MNT (Max-binding protein MNT) in Homo sapiens

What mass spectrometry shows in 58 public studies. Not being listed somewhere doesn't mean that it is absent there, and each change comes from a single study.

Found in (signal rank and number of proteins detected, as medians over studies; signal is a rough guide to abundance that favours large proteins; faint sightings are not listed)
HLE-B3 cells [rank 2500 of 4600 (1 study)]
LS1034 cells [rank 3500 of 7900 (1 study)]
stem cell-derived islets [rank 2900 of 4700 (1 study)]
PEO1 cells [rank 3400 of 6300 (1 study)]
fibroblasts (Homo sapiens with Murine respirovirus) [rank 3900 of 7300 (1 study)]
fibroblasts [rank 3900 of 7300 (1 study)]
cerebral organoids [rank 3700 of 6100 (1 study)]
cancer cell lines [rank 4200 of 7300 (1 study)]
SEM cells [rank 4500 of 8100 (1 study)]
T-ALL cells [rank 4400 of 7500 (1 study)]
OCI-Ly1 cells [rank 4500 of 7900 (1 study)]
OV231 cells [rank 4400 of 7200 (1 study)]
HEK293T cells [rank 4500 of 6900 (2 studies, 3600 to 5300)]
EBC-1 cells [rank 4600 of 7100 (1 study)]
induced pluripotent stem cells [rank 5100 of 8700 (2 studies)]
HT-29 cells [rank 4600 of 6800 (1 study)]
D283 Med cells [rank 5400 of 9600 (1 study)]
proximal tubular epithelial cells [rank 4400 of 6400 (1 study)]
U2OS cells [rank 5200 of 8300 (2 studies, 4500 to 6000)]
MD55A3 cells [rank 5100 of 7700 (1 study)]
CD4+ T cells [rank 5100 of 7700 (2 studies, 4900 to 5400)]
MM.1S cells [rank 5300 of 8300 (1 study)]
OVCAR-3 cells [rank 5000 of 7300 (1 study)]
Jurkat cells [rank 5100 of 7500 (3 studies, 4600 to 5900)]
Huh7 cells [rank 6100 of 11000 (1 study)]
LP-1 cells [rank 5300 of 8100 (1 study)]
RC-K8 cells [rank 5200 of 7800 (1 study)]
MV4-11 cells [rank 5600 of 8400 (2 studies, 4900 to 6200)]
OPM-2 cells [rank 5500 of 8100 (1 study)]
head and neck squamous cell carcinoma tumor [rank 5800 of 9200 (1 study)]
NCI-H1975 cells [rank 5500 of 7900 (1 study)]
SH-SY5Y cells [rank 5700 of 8500 (4 studies, 4600 to 6600)]
HEK293 cells [rank 5600 of 8200 (1 study)]
A549 cells (Homo sapiens with Influenza A virus) [rank 5900 of 8600 (1 study)]
SK-MEL-28 cells [rank 7300 of 11000 (1 study)]
1321N1 cells [rank 7400 of 11000 (1 study)]

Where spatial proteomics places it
nucleus [NCI-H1568 cells, NCI-H1975 cells, NCI-H2009 cells, NCI-H727 cells, HEK293 cells]
nucleosol [HCC827 cells, MCF7 cells, NCI-H322 cells]

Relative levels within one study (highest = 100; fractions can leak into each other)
prostate cancer cell lines 100, bone cancer cell lines 75, haematopoietic and lymphoid cancer cell lines 70, large intestine cancer cell lines 63, down to pleura cancer cell lines 42
fractions of neural stem cells: nucleus 100, whole 23, cytosol 11

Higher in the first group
human HCCLM3 hepatocellular carcinoma cells | TGFB1 (10 ng/mL, 48 h) vs untreated | 3.4× (n=3)
human Flp-In T-REx HEK293 cells inducibly expressing V5-FLAG-tagged GCase or empty vector | L444P GCase overexpression vs empty vector | 1.7× (n=2)
human Huh7 hepatoma cells | 10 mM FAC with copper vs untreated | 1.5× (n=4)
human induced pluripotent stem cells 201B7 vs human dermal fibroblasts HDF1388 in culture | iPSC 201B7 vs parental dermal fibroblasts | 9.4× (n=3)

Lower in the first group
primary B cells isolated from human peripheral blood and cultured | EBV infection (4 days) vs uninfected | 1.3× (n=3)
primary B cells isolated from human peripheral blood and cultured | EBV infection (7 days) vs uninfected | 1.4× (n=3)
primary B cells isolated from human peripheral blood and cultured | EBV infection (14 days) vs uninfected | 1.6× (n=3)
primary B cells isolated from human peripheral blood and cultured | EBV infection (28 days) vs uninfected | 1.9× (n=3)
human HCC827 lung adenocarcinoma cells | gefitinib-resistant HCC827/GR vs parental HCC827 | 1.6× (n=3)
human HEK293 cells | ATP5F1B knockout vs wild type | 1.7× (n=3)
human HEK293T cells | chronic heat stress 39 °C for 4 days vs 37 °C, wild type | 1.6× (n=3)
human HEK293T cells | chronic heat stress 39 °C for 4 days vs 37 °C, Hsp90α knockout | 2.1× (n=3)
human HEK293T cells | chronic heat stress 39 °C for 4 days vs 37 °C, Hsp90β knockout | 3.8× (n=3)
human HEK293T cells | MG132 vs DMSO in cysteine-free medium | 1.7× (n=4)
H9 human embryonic stem cells differentiating into induced neurons by NGN2 induction | day 1 vs day 0 of neuronal differentiation | 1.4× (n=2)
H9 human embryonic stem cells differentiating into induced neurons by NGN2 induction | day 2 vs day 0 of neuronal differentiation | 1.6× (n=2)
human MCF7 breast cancer cells | tamoxifen-resistant (TAMR) vs parental, both serum-starved and unstimulated | 1.8× (n=3)
human MDA-MB-231BR breast cancer cells | Plasmax vs DMEM culture medium | quantified only in DMEM (n=3)
human VCaP prostate cancer cells after 2 days in hormone-deprived medium | 1 nM R1881 for 28 h vs DMSO | 1.8× (n=3)

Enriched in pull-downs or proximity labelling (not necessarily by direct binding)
RIME pull-downs from human 42D enzalutamide-resistant prostate cancer cells | ARNTL pull-down vs IgG, enzalutamide-resistant 42D cells | quantified only in ARNTL 42D (n=4)
streptavidin pull-downs of biotinylated proteins from human HEK293T cells expressing BioID-Myc constructs | BioID-Myc-EYA4 pull-down vs BioID-Myc alone | 3.7× (n=4)
DNA-bait pull-downs from extracts of human acute leukemia cells | wild-type consensus motif bait vs mutated consensus motif bait | quantified only in consensus wild-type (n=4)
neutravidin pull-downs of biotinylated proteins from human NB4 cells expressing BirA ligase | C/EBPα p42-BirA vs BirA alone | 8.1× (n=8)
neutravidin pull-downs of biotinylated proteins from human NB4 cells expressing BirA ligase | C/EBPα p30-BirA vs BirA alone | 5.4× (n=4)
streptavidin pull-downs from human U2OS cells expressing myc-BirA* constructs | myc-BirA*-TLE1 proximity labelling vs myc-BirA* alone | quantified only in TLE1 bait (n=2)

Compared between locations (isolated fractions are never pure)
Homo sapiens CD4+ T cells | nucleus vs cytosol, resting cells | 4.3× higher (n=3)
human neural stem cells | nucleus vs whole cell input | 4.3× higher (n=4)
human neural stem cells | nucleus vs cytosol | 8.7× higher (n=4)